# Tpx2 (Targeting protein for Xklp2) in Mus musculus

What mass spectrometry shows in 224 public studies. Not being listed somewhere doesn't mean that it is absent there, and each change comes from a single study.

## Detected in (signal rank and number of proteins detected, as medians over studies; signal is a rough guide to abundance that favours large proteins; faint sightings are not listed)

E0771 cells [#210 of 6000 (1 study)]
Th17 cells [#220 of 6000 (1 study)]
ML-1 cells [#390 of 7000 (1 study)]
B16-F10 cells [#500 of 7400 (1 study)]
lymph node T cells [#500 of 7000 (1 study)]
posterior presomitic mesoderm [#640 of 7400 (1 study)]
Hoxb8 progenitor cells [#570 of 4800 (1 study)]
MH22a cells [#670 of 6300 (1 study)]
anterior presomitic mesoderm [#770 of 7500 (1 study)]
Th2 cells [#780 of 7200 (2 studies, 530 to 1000)]
somites [#820 of 7500 (1 study)]
pre-B cells [#600 of 3100 (1 study)]
lung tumor [#880 of 4400 (1 study)]
CGR8 cells [#1100 of 6000 (1 study)]
T-cell blasts [#960 of 4100 (1 study)]
Ba/F3 cells [#1100 of 5300 (2 studies, 930 to 1300)]
cytotoxic T cells [#1300 of 6600 (5 studies, 990 to 1800)]
embryonic stem cells [#1100 of 5000 (22 studies, middle half 930 to 1800)]
induced regulatory T cells [#1000 of 3800 (1 study)]
immortalized macrophages [#1200 of 4900 (1 study)]
gastruloids [#1200 of 5000 (1 study)]
spermatocytes [#1400 of 7000 (1 study)]
round spermatids [#1500 of 7000 (1 study)]
saliva [#850 of 2200 (1 study)]
CLU177 cells [#1200 of 4100 (1 study)]
embryo head [#1600 of 7400 (1 study)]
T cells [#1500 of 6800 (2 studies, 1400 to 1700)]
spinal cord neural stem cells [#1400 of 5400 (1 study)]
spermatogonia [#1400 of 5900 (2 studies, 750 to 2100)]
head [#1400 of 5800 (1 study)]
blood progenitor cells [#1700 of 8300 (1 study)]
retinal progenitor cells [#1300 of 4700 (1 study)]
KP-1 cells [#1200 of 3600 (1 study)]
B cells [#1700 of 7500 (1 study)]
MutuDC cells [#1600 of 6400 (1 study)]
pluripotent stem cells [#1700 of 7000 (1 study)]
MIN6 cells [#1800 of 8300 (1 study)]
BV-2 cells [#1600 of 6200 (3 studies, 830 to 3500)]
GT1-7 cells [#1400 of 4200 (1 study)]
J774A.1 cells [#1700 of 5900 (1 study)]
MII oocytes [#1600 of 5200 (2 studies, 1200 to 1900)]
lung adenocarcinoma cells [#1600 of 5500 (1 study)]
mast cells [#1800 of 6600 (1 study)]
pancreatic cancer organoids [#1600 of 5100 (1 study)]
bone marrow-derived macrophages [#1900 of 6400 (4 studies, 900 to 3300)]
LLC cells [#1800 of 5500 (1 study)]
small cell lung cancer cells [#1800 of 5700 (1 study)]
Neuro-2a cells [#2000 of 6900 (3 studies, 1100 to 2900)]
kidney medullary cells [#1600 of 4200 (1 study)]
embryo [#1800 of 5400 (2 studies, 1500 to 2100)]
CD4+ T cells [#2100 of 7100 (5 studies, 400 to 2800)]
hepatoma cells [#2300 of 8600 (1 study)]
mIMCD-3 cells [#1800 of 5100 (2 studies, 610 to 3000)]
CD8+ T cells [#2100 of 6700 (10 studies, middle half 1200 to 2200)]
KPK cells [#1600 of 3700 (1 study)]
renal proximal tubule cells [#1200 of 2000 (1 study)]
embryonic fibroblasts [#2100 of 6400 (18 studies, middle half 1900 to 2600)]
BMA3.1A7 cells [#2100 of 5500 (1 study)]
NIH-3T3 cells [#2200 of 6200 (4 studies, 1300 to 4400)]
Pfa1 cells [#1800 of 4100 (1 study)]
leukemia stem cells [#2300 of 6100 (2 studies, 2100 to 2500)]
lung tumor-derived cells [#1400 of 2000 (1 study)]
colon epithelial cells [#2400 of 6200 (2 studies, 1600 to 3200)]
colon epithelium (Mus musculus with Citrobacter rodentium) [#2400 of 6300 (1 study)]
MEF cells [#2200 of 5100 (1 study)]
Hepa 1-6 cells [#2800 of 7800 (1 study)]
Hoxb8-derived neutrophils [#2000 of 3900 (1 study)]
AML cells [#2400 of 5600 (1 study)]
frontal cortex [#2100 of 4200 (1 study)]
muscle stem cells [#2700 of 6900 (1 study)]
immortalized bone marrow-derived macrophages [#2500 of 5700 (2 studies, 1900 to 3100)]
B16 cells [#2500 of 5600 (1 study)]
γδT17 cells [#2700 of 6100 (1 study)]
bone marrow monocytes [#2300 of 4200 (1 study)]
blastocyst [#2400 of 4400 (3 studies, 1700 to 3000)]
neural stem cells [#2300 of 4000 (3 studies, 2000 to 2300)]
activated splenocytes [#2600 of 5000 (1 study)]
intestinal crypts [#2400 of 4100 (1 study)]
testis [#3200 of 7200 (5 studies, 2600 to 4400)]
spleen [#3500 of 8600 (3 studies, 1600 to 4500)]
fibroblasts [#3000 of 6400 (2 studies, 920 to 5100)]
AML12 cells [#2900 of 5600 (2 studies, 2000 to 3700)]
lineage-negative bone marrow cells [#2400 of 4000 (1 study)]
neocortex [#2800 of 5100 (1 study)]
intestinal organoids [#2700 of 4600 (1 study)]
pancreatic cancer cells [#3400 of 7100 (1 study)]
preCFU-E bone marrow progenitors [#2700 of 4400 (1 study)]
bone marrow inflammatory monocytes [#3300 of 6700 (1 study)]
late 1-cell embryo [#3000 of 5200 (2 studies, 2400 to 3600)]
tenocytes [#3300 of 6200 (1 study)]
late 2-cell embryo [#3100 of 5200 (2 studies, 2600 to 3600)]
colon [#4200 of 9400 (2 studies, 2300 to 6100)]
thymus [#3900 of 7900 (2 studies, 3600 to 4100)]
neuroblastoma tumor [#4000 of 8200 (2 studies, 3800 to 4300)]
bone marrow pro/pre-B cells [#2900 of 4200 (1 study)]
femur [#3600 of 6200 (1 study)]
cancer-associated fibroblasts [#3400 of 5500 (1 study)]
C2C12 cells [#4000 of 7200 (1 study)]
pancreatic epithelial cells [#3500 of 5400 (1 study)]
IMG microglial cells [#4300 of 7700 (2 studies, 3900 to 4800)]
pelvis [#3800 of 6100 (1 study)]
hematopoietic progenitor cells [#4000 of 6600 (1 study)]
LM3 cells [#3800 of 5800 (1 study)]
forearm bone [#4100 of 6400 (1 study)]
spinal cord stem cell cultures [#4500 of 7700 (1 study)]
primary myoblasts [#4200 of 6000 (1 study)]
liver [#4400 of 6500 (1 study)]
kidney [#4900 of 7500 (2 studies, 4100 to 5600)]

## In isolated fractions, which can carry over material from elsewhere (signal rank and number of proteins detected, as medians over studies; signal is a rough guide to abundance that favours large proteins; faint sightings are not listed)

embryonic stem cells, acid-extracted histones [#63 of 1200 (1 study)]
embryonic stem cells, mitotic chromosomes [#170 of 3100 (1 study)]
embryonic stem cells, chromatin [#220 of 3400 (6 studies, 140 to 490)]
embryonic fibroblasts, chromatin gradient fraction 4 [#170 of 1900 (1 study)]
embryonic stem cells, nuclear extract [#230 of 3200 (2 studies, 210 to 260)]
early differentiated embryonic stem cells, chromatin [#300 of 4200 (1 study)]
epiblast stem cells, chromatin [#340 of 4000 (1 study)]
pluripotent stem cells, chromatin [#420 of 5600 (1 study)]
embryonic fibroblasts, chromatin gradient fraction 3 [#200 of 990 (1 study)]
embryonic stem cells, nucleus [#410 of 4200 (3 studies, 71 to 490)]
C2C12 cells, nucleus [#590 of 5800 (1 study)]
pachytene/diplotene/diakinesis spermatocytes, chromatin [#440 of 2000 (1 study)]
embryonic fibroblasts, chromatin gradient fraction 2 [#560 of 1900 (1 study)]
T-cell blasts, T-cell immunological synaptosomes [#850 of 3300 (1 study)]
stem cells, chromatin [#1100 of 4600 (1 study)]

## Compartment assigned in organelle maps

nucleus, including nuclear pore complex [cortical neurons]
nuclear pore complex/nuclear [primary neurons]
chromatin [E14TG2a cells]

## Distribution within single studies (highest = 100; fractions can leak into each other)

MII oocytes 100, blastocyst 73, morula 55, 8-cell embryo 38, down to 4-cell embryo 32
fractions of neural stem cells: nucleus 100, whole 22, cytosol 8

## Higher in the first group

Cmtr1 conditional knockout vs control — naive CD4 T cells from mouse lymph nodes, FACS sorted and activated for 20 h on plate-bound anti-CD3 and anti-CD28 — 1.4× (n=4)
activated vs naive — primary B cells from mouse lymph nodes — quantified only in Activated control (n=3)
LPS and IL-4 (24 h) vs naive — CD19+ B cells sorted from lymph nodes of adult C57BL/6 mice — quantified only in LPS + IL-4 (n=3)
anti-CD40 (40 h) vs naive — B cells purified from lymph nodes of adult C57BL/6 mice — quantified only in CD40 (n=3)
anti-CD40 + IL-4 (40 h) vs naive — B cells purified from lymph nodes of adult C57BL/6 mice — quantified only in CD40 + IL-4 (n=3)
anti-IgM (40 h) vs naive — B cells purified from lymph nodes of adult C57BL/6 mice — quantified only in IgM (n=3)
anti-IgM + anti-CD40 (40 h) vs naive — B cells purified from lymph nodes of adult C57BL/6 mice — quantified only in IgM + CD40 (n=3); this study has 2 more such comparisons
blastocyst vs full-grown oocyte — blastocysts from C57BL/6J female x PWK/PhJ male mice, cultured in vitro from 8-cell embryos vs full-grown oocytes of C57BL/6J female mice — quantified only in Blastocyst (n=2)
T-cadherin siRNA vs control siRNA — C2C12 mouse myotubes — 3.8× (n=4)
Acly shRNA knockdown vs control — mouse C3H10T1/2 cells — 1.9× (n=3)
late G1 (high phospho-Rb) vs G0/early G1 (low phospho-Rb) — activated OT-1 CD8 T cells expanded in culture from mouse lymph nodes, fixed and sorted by cell cycle phase — 2.3× (n=3)
S phase vs late G1 phase — activated OT-1 CD8 T cells expanded in culture from mouse lymph nodes, fixed and sorted by cell cycle phase — 2.9× (n=3)
G2 and M phase vs late G1 phase — activated OT-1 CD8 T cells expanded in culture from mouse lymph nodes, fixed and sorted by cell cycle phase — 4.4× (n=3)
CD3/CD28 stimulation for 48 h vs not stimulated, Foxk1 knockout — CD8+ T cells from wild-type mice — quantified only in KO 48 h (n=4)
CYLD-deficient vs wild-type, day 4 of reprogramming — mouse embryonic fibroblasts and early iPSC colonies during reprogramming with Yamanaka factors — 2.3× (n=3)
24 h of epiblast-like cell induction vs untreated — mouse embryonic stem cells (E14TG2a) differentiated towards epiblast-like cells — 1.7× (n=4)
serum/LIF steady state vs 2iL ground state — mouse E14Tg2a embryonic stem cells — 1.7× (n=3)
epiblast-like stem cells (72 h) vs 2iL ground state — mouse E14Tg2a embryonic stem cells — 1.7× (n=3)
2iL to serum/LIF for 1 day vs 2iL — mouse E14Tg2a embryonic stem cells — 2× (n=3)
L19-TNF plus lomustine (24 h) vs untreated — iRFP-labeled GL-261 glioma tumor cells sorted from orthotopic tumors in C57BL/6 mice — 3.2× (n=3)
wild-type Citrobacter rodentium infection vs uninfected — intestinal epithelial cells isolated from the colon of mice — 3.1× (n=2)
Slc33a1 knockout with empty vector vs Slc33a1 cDNA add-back — Slc33a1 knockout KPK mouse lung cancer cells — 1.4× (n=3)
CDAHFD vs regular chow — liver of mice — quantified only in CDAHFD (n=6)
Neisseria OMVs (50 µg/mL, 24 h) vs PBS — mouse macrophages in culture — 7.2× (n=3)
osmotic stress (sucrose 450 mosm/L, 24 h) vs control medium, both mock transfected — mouse embryonic fibroblast (MEF) cells — 2.4× (n=5)
osmotic stress (sucrose 450 mosm/L, 24 h) vs control medium, both Bpgm knockdown — mouse embryonic fibroblast (MEF) cells — 3× (n=5)
Ndufs4 knockout vs non-targeting control — allograft tumors of mouse melanoma cells grown in C57BL/6 mice — 1.3× (n=4)
S phase vs G1 phase — mouse NIH3T3 fibroblasts, fixed and sorted by cell cycle phase — 2.8× (n=4)
G2 and M phase vs G1 phase — mouse NIH3T3 fibroblasts, fixed and sorted by cell cycle phase — 6.6× (n=4)
early pachytene vs zygotene spermatocytes — sorted male germ cells from mouse testis — 3.3× (n=3)
hypoxia vs normoxia, wild type — murine T cells — 1.7× (n=4)

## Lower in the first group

Eif4a1 knockout vs wild type — splenic B cells from Cd23-cre mice activated for 24 h on CD40L-expressing feeder cells with IL-4 — 6.2× (n=3)
Myc knockout vs control — splenic follicular B cells from mice, sorted and activated in culture with anti-IgM and IL-4 for 24 h — quantified only in Control (n=3)
rapamycin vs no rapamycin, both with anti-IgM + anti-CD40 + IL-4 — primary B cells from mouse lymph nodes, activated in culture — quantified only in IgM+CD40+IL-4 (n=3)
TLR9 ligand added vs none, in wild-type B cells stimulated with anti-IgM and anti-CD40 — splenic CD23+ B cells from mice, purified and stimulated in vitro — 1.7× (n=4)
TLR9 ligand added vs none, in Rock1 knockout B cells stimulated with anti-IgM and anti-CD40 — splenic CD23+ B cells from mice, purified and stimulated in vitro — 2× (n=4)
quizartinib (24 h) vs untreated — mouse Ba/F3 cells expressing FLT3-ITD with the insertion in the juxtamembrane domain — 8.9× (n=4)
quizartinib (24 h) vs untreated — mouse Ba/F3 cells expressing FLT3-ITD with the insertion in the tyrosine kinase domain — 2.9× (n=4)
midostaurin (100 nM, 24 h) vs untreated — subcellular fractions of mouse Ba/F3 cells expressing FLT3-ITD in the juxtamembrane domain — 3.5× (n=4)
mTOR inhibitor (2 days) vs normal E4.5 — single pre-implantation mouse embryos — 2.4× (n=5)
mTOR inhibitor (5 days) vs normal E4.5 — single pre-implantation mouse embryos — 2.6× (n=4)
adenine-induced chronic kidney disease vs control diet, both vehicle-treated — tibial bone marrow of adult male C57BL/6JCrl mice — 1.6× (n=5)
AGN192403 vs vehicle — anti-CD3-activated CD8 T cells from spleens of OT-I/Cas9 mice, expanded in culture — 1.5× (n=3)
Foxk1 knockout vs wild type, CD3/CD28 stimulation for 24 h — CD8+ T cells from wild-type mice — 1.7× (n=4)
C. rodentium-attached vs non-attached cells, wild-type infection at 6 dpi — EpCAM+ colonic epithelial cells sorted from distal colon of C57BL/6 mice — 2.1× (n=3)
C. rodentium-attached vs non-attached cells, CRM12 infection at 6 dpi — EpCAM+ colonic epithelial cells sorted from distal colon of C57BL/6 mice — 1.7× (n=3)
ZNG1 mutant vs wild type, both with Beng50 — cultured mouse cells with mutant ZNG1 vs cultured mouse cells with wild-type ZNG1 — 2.4× (n=4)
day 3 vs day 0 of reprogramming, wild-type — mouse embryonic fibroblasts and early iPSC colonies during reprogramming with Yamanaka factors — 1.5× (n=3)
cycloheximide (9 h) vs untreated (9 h) — cultured early preimplantation embryos of mice — 3.5× (n=2)
cycloheximide (12 h) vs untreated (12 h) — cultured early preimplantation embryos of mice — 4× (n=2)
untreated culture for 12 h vs 0 h — cultured early preimplantation embryos of mice — 2.5× (n=2)
72 h vs 0 h — mouse embryonic stem cell-derived gastruloids — 1.8× (n=3)
96 h vs 0 h — mouse embryonic stem cell-derived gastruloids — 1.7× (n=3)
120 h vs 0 h — mouse embryonic stem cell-derived gastruloids — 1.6× (n=3)
day 4 neutrophils vs day 0 progenitors, control cells — neutrophils differentiated from mouse Hoxb8 cells for 4 days vs mouse Hoxb8 cell-derived progenitors, before differentiation — 6.6× (n=3)
Mycobacterium tuberculosis infection (MOI 5, 24 h) vs uninfected — J774.2 mouse macrophage cells — 1.6× (n=3)
late 1-cell embryos vs MII oocytes — late 1-cell embryos of B6D2F1 mice vs metaphase II oocytes of B6D2F1 mice — 2.9× (n=2)
late 1-cell embryo vs MII oocyte — mouse oocytes and preimplantation embryos — 2.5× (n=3)
AML1-ETO-driven vs MLL-AF9-driven leukemia — leukemia stem cell-enriched GFP+Kit+ bone marrow cells from mice transplanted with LSK cells transduced with an oncogene — 2.7× (n=4)
IMT vs vehicle, both on a chow diet — ultrapure mitochondria isolated from liver of adult male C57BL/6N mice on a chow diet — 2.8× (n=3)
IMT vs vehicle, both on a high-fat diet — ultrapure mitochondria isolated from liver of adult male C57BL/6N mice on a high-fat diet — 3.9× (n=3)
450 mOsm/l medium vs 350 mOsm/l control, both at 37 °C — quiescent primary lung fibroblasts from mice, grown to confluence in culture — 1.4× (n=2)
32 °C vs 37 °C, both in 350 mOsm/l medium — quiescent primary lung fibroblasts from mice, grown to confluence in culture — 1.3× (n=2)
LPS (100 ng/ml, 24 h) vs untrained — macrophages differentiated in culture from mouse Hoxb8 progenitors with M-CSF — 1.6× (n=4)
IgE and IL-4 vs untreated — cultured primary mouse mast cells — 1.7× (n=4)
IgE and IL-33 vs untreated — cultured primary mouse mast cells — 1.5× (n=4)
IL-4 and IL-33 vs untreated — cultured primary mouse mast cells — 1.6× (n=4)
IgE, IL-4 and IL-33 vs untreated — cultured primary mouse mast cells — 3× (n=4)
E15.5 vs E14 — neocortex lysate of CD-1 mice — 2× (n=3)
valinomycin vs vehicle — mouse NIH-3T3 fibroblasts — 3.4× (n=3)
valinomycin with oleic acid vs valinomycin alone — mouse NIH-3T3 fibroblasts — 8× (n=3)
day 3 vs day 1 after plating, Erk1 R84S — NIH3T3 mouse fibroblast stable clones expressing human Erk1 — 1.8× (n=3)
day 3 vs day 1 after plating, Erk1 R84H — NIH3T3 mouse fibroblast stable clones expressing human Erk1 — 2.5× (n=3)
ERK inhibitor (24 h) vs DMSO — primary myoblasts isolated from mouse gastrocnemius muscle and expanded in culture — quantified only in DMSO control (n=3)
IFN-γ activation vs resting — phagosomes isolated from RAW264.7 mouse macrophages — 1.9× (n=3)
LPS vs untreated, in ROSA control knockout cells — RAW264.7-Dox-Cas9 mouse macrophage cells with Cas9 induced by doxycycline — 2.6× (n=3)
round spermatids vs late diplotene spermatocytes — sorted male germ cells from mouse testis — 3.6× (n=3)
zygotene vs leptotene spermatocytes — sorted male germ cells from mouse testis — 3.9× (n=3)
4 weeks vs 1 week of age — spleen of C57BL/6J mice — 2× (n=10)
8 weeks vs 4 weeks of age — spleen of C57BL/6J mice — 1.9× (n=10)
IL-1β and IL-23 (psoriatic) vs IL-7 alone (homeostatic) — in vitro-expanded IL-17-producing γδ T cells from mouse lymph nodes — 1.6× (n=12)

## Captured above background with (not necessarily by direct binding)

HA-IKZF1 wild-type pull-down vs control cells pull-down — anti-HA pull-downs from mouse B3 pre-B cells — 21× (n=3)
EdU pulse vs DMSO control, harvested immediately — streptavidin pull-downs of EdU-labelled DNA-bound proteins from murine polyomavirus-infected C57 mouse embryonic fibroblasts — 25× (n=5)
EdU pulse-chase (2 h) vs DMSO control with 2 h chase — streptavidin pull-downs of EdU-labelled DNA-bound proteins from murine polyomavirus-infected C57 mouse embryonic fibroblasts — 54× (n=5)
CBX1 reader-BASU pull-down vs nuclear BASU alone — streptavidin pull-downs of nuclear lysates from mouse embryonic stem cells expressing BASU-tagged constructs — 4.6× (n=4)
CBX7 reader-BASU pull-down vs nuclear BASU alone — streptavidin pull-downs of nuclear lysates from mouse embryonic stem cells expressing BASU-tagged constructs — 3.3× (n=4)
MBD1 MBD reader-BASU pull-down vs nuclear BASU alone — streptavidin pull-downs of nuclear lysates from mouse embryonic stem cells expressing BASU-tagged constructs — 2.6× (n=4)
flow-sorted mitotic chromosomes vs mitotic lysate pellet — mitotic lysate pellet of metaphase-arrested mouse E14Tg2a embryonic stem cells — 6.6× (n=3)
Morc3-3xFLAG pull-down vs untagged control pull-down — anti-FLAG pull-downs from crosslinked chromatin of mouse embryonic stem cells — quantified only in Morc3-FLAG (n=3)
wild-type Morc3-3xFLAG rescue pull-down vs untagged control pull-down — anti-FLAG pull-downs from crosslinked chromatin of mouse embryonic stem cells — quantified only in Morc3 wt rescue (n=3)
TET1 pull-down from wild-type cells vs Tet1 knockout cells — anti-TET1 ChIP-MS pull-downs from mouse embryonic stem cells grown in serum plus LIF — 3.3× (n=3)
TRF2 ChIP vs IgG ChIP — ChIP pull-downs of crosslinked chromatin from mouse R1E embryonic stem cells — 3.1× (n=4)
Flag-SUZ12-L pull-down vs untagged Suz12 knockout — anti-FLAG pull-downs from nuclear extracts of mouse embryonic stem cells — 2.6× (n=3)
MCM2-TurboID pull-down vs control — streptavidin pull-downs of biotinylated proteins from S-phase synchronized mouse NIH3T3 cells — 1500× (n=2)
POLE3-TurboID pull-down vs control — streptavidin pull-downs of biotinylated proteins from S-phase synchronized mouse NIH3T3 cells — 3900× (n=2)
POLE4-TurboID pull-down vs control — streptavidin pull-downs of biotinylated proteins from S-phase synchronized mouse NIH3T3 cells — 890× (n=2)

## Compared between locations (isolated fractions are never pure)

CD11b-high vs CD11b-low precursors, both from control mice — Mus musculus bone marrow monocytes — 2.9× lower (n=4)
nuclear extract vs cytosolic fraction — fractions of E14 mouse embryonic stem cells — 21× higher (n=2)
nucleus vs whole cell input — mouse neural stem cells — 4.5× higher (n=4)
nucleus vs cytosol — mouse neural stem cells — 12× higher (n=4)
TIS vs parental cell lysate — Mus musculus T-cell blasts — 3.1× higher (n=3)
exosomes vs parental cell lysate — Mus musculus T-cell blasts — 2.1× lower (n=3)

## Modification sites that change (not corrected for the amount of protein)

S110 phosphorylation (A2APB8): EPO vs untreated, wild-type JAK2 — mouse Ba/F3 pro-B cells expressing JAK2 — 1.6× higher (n=4)
S110 phosphorylation (A2APB8): ruxolitinib and EPO vs EPO alone, wild-type JAK2 — mouse Ba/F3 pro-B cells expressing JAK2 — 2× lower (n=4)
S110 phosphorylation (A2APB8): Ybx1 shRNA knockdown vs non-targeting shRNA — mouse Ba/F3 pro-B cells expressing JAK2 V617F — 1.9× higher (n=4)
S110 phosphorylation (UID7130): 0.1 Gy X-rays vs unirradiated, 0.5 h after irradiation — mouse IB10 embryonic stem cells — 1.9× higher (n=6)
S110 phosphorylation (UID7130): 0.1 Gy X-rays vs unirradiated, 24 h after irradiation — mouse IB10 embryonic stem cells — 4.4× higher (n=6)
S486 phosphorylation (A2APB8): dexamethasone vs untreated, both insulin-stimulated — mouse 3T3-L1 adipocytes differentiated in culture — 2× lower (n=4)
S486 phosphorylation (A2APB8): TNF vs untreated, both insulin-stimulated — mouse 3T3-L1 adipocytes differentiated in culture — 7.7× higher (n=4)
S486 phosphorylation (A2APB8): antimycin A vs untreated, both insulin-stimulated — mouse 3T3-L1 adipocytes differentiated in culture — 2.8× lower (n=4)
S486 phosphorylation (A2APB8): TNF vs untreated, both unstimulated — mouse 3T3-L1 adipocytes differentiated in culture — 9.2× higher (n=4)
S486 phosphorylation (A2APB8): quizartinib (24 h) vs untreated — mouse Ba/F3 cells expressing FLT3-ITD with the insertion in the juxtamembrane domain — 2.5× lower (n=4)
S486 phosphorylation (A2APB8): day 3 vs day 1 after plating, wild-type Erk1 — mouse NIH3T3 cell clones stably expressing human Erk1 — 4.3× lower (n=3)
S486 phosphorylation (A2APB8): day 3 vs day 1 after plating, Erk1 R84H — mouse NIH3T3 cell clones stably expressing human Erk1 — 7.2× lower (n=3)
S486 phosphorylation (A2APB8): day 3 vs day 1 after plating, Erk1 R84S — mouse NIH3T3 cell clones stably expressing human Erk1 — 3.4× lower (n=3)
S486 phosphorylation (A2APB8): BVD-523 vs no inhibitor, Erk1 R84S, day 3 — mouse NIH3T3 cell clones stably expressing human Erk1 — 2.8× lower (n=3)
S486 phosphorylation (A2APB8): full-length Fgfr2 overexpression vs GFP — mouse NMuMG mammary epithelial cells stably expressing the indicated construct — 1.6× lower (n=4)
S486 phosphorylation (A2APB8): Fgfr2 lacking exon 18 overexpression vs GFP — mouse NMuMG mammary epithelial cells stably expressing the indicated construct — 1.6× lower (n=4)
S645 phosphorylation (A2APB8): EPO vs untreated, wild-type JAK2 — mouse Ba/F3 pro-B cells expressing JAK2 — 1.6× higher (n=4)
S645 phosphorylation (A2APB8): ruxolitinib and EPO vs EPO alone, wild-type JAK2 — mouse Ba/F3 pro-B cells expressing JAK2 — 1.6× lower (n=4)
S645 phosphorylation (A2APB8): Ybx1 shRNA knockdown vs non-targeting shRNA — mouse Ba/F3 pro-B cells expressing JAK2 V617F — 1.7× higher (n=4)
S645 phosphorylation (A2APB8): etoposide (0.5 µM, 4 h) vs untreated — mouse embryonic stem cells grown in SILAC medium — 2.5× lower (n=2)
S737 phosphorylation (A2APB8): TNF vs untreated, both insulin-stimulated — mouse 3T3-L1 adipocytes differentiated in culture — 6.3× higher (n=4)
S737 phosphorylation (A2APB8): TNF vs untreated, both unstimulated — mouse 3T3-L1 adipocytes differentiated in culture — 5.5× higher (n=4)
S737 phosphorylation (A2APB8): JAK2 V617F vs wild-type JAK2, both untreated — mouse Ba/F3 pro-B cells expressing JAK2 — 4.8× higher (n=4)
S737 phosphorylation (A2APB8): EPO vs untreated, wild-type JAK2 — mouse Ba/F3 pro-B cells expressing JAK2 — 8.7× higher (n=4)
S737 phosphorylation (A2APB8): ruxolitinib and EPO vs EPO alone, wild-type JAK2 — mouse Ba/F3 pro-B cells expressing JAK2 — 2.5× lower (n=4)
S737 phosphorylation (A2APB8): quizartinib (24 h) vs untreated — mouse Ba/F3 cells expressing FLT3-ITD with the insertion in the juxtamembrane domain — 2.3× lower (n=4)
S737 phosphorylation (A2APB8): 4OHT induction of cRAF-ErT2 (2 h) vs non-induced, both with DMSO — Erk1-knockout, Erk2-null mouse embryonic stem cells expressing analogue-sensitive Erk2 Q103A and inducible cRAF-ErT2 — 1.4× higher (n=3)
S737 phosphorylation (A2APB8): 1-NM-PP1 vs DMSO pretreatment, both with 4OHT induction — Erk1-knockout, Erk2-null mouse embryonic stem cells expressing analogue-sensitive Erk2 Q103A and inducible cRAF-ErT2 — 1.6× lower (n=3)
S737 phosphorylation (A2APB8): day 3 vs day 1 after plating, wild-type Erk1 — mouse NIH3T3 cell clones stably expressing human Erk1 — 3.4× lower (n=3)
S737 phosphorylation (A2APB8): day 3 vs day 1 after plating, Erk1 R84H — mouse NIH3T3 cell clones stably expressing human Erk1 — 2.3× lower (n=3)
S737 phosphorylation (A2APB8): day 3 vs day 1 after plating, Erk1 R84S — mouse NIH3T3 cell clones stably expressing human Erk1 — 2.4× lower (n=3)
T113 phosphorylation (A2APB8): 450 mOsm/l medium vs 350 mOsm/l control, both at 37 °C — quiescent primary lung fibroblasts from mice, grown to confluence in culture — 1.9× lower (n=2)
T113 phosphorylation (A2APB8): 32 °C vs 37 °C, both in 350 mOsm/l medium — quiescent primary lung fibroblasts from mice, grown to confluence in culture — 1.8× lower (n=2)
T113 phosphorylation (A2APB8): day 3 vs day 1 after plating, wild-type Erk1 — mouse NIH3T3 cell clones stably expressing human Erk1 — 6.1× lower (n=3)
T113 phosphorylation (A2APB8): day 3 vs day 1 after plating, Erk1 R84S — mouse NIH3T3 cell clones stably expressing human Erk1 — 4.9× lower (n=3)
T369 phosphorylation (A2APB8): ruxolitinib and EPO vs EPO alone, wild-type JAK2 — mouse Ba/F3 pro-B cells expressing JAK2 — 2.1× lower (n=4)
T369 phosphorylation (A2APB8): etoposide (0.5 µM, 4 h) vs untreated — mouse embryonic stem cells grown in SILAC medium — 3.7× lower (n=2)
T369 phosphorylation (A2APB8): Fgfr2 lacking exon 18 overexpression vs GFP — mouse NMuMG mammary epithelial cells stably expressing the indicated construct — quantified only in GFP control (n=4)